**Bos taurus BNIP1 – BCL2 interacting protein 1**

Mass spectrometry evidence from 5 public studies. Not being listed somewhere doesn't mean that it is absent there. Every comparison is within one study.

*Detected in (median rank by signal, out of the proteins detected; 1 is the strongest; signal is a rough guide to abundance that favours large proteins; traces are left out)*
- 8-12 cell embryo — rank 860 of 1600 (1 study)
- 4-6 cell embryo — rank 880 of 1600 (1 study)
- embryo — rank 1100 of 1700 (1 study)
- testis — rank 2400 of 4400 (1 study)
- granulosa cells — rank 2400 of 4100 (1 study)
- kidney — rank 3100 of 5200 (1 study)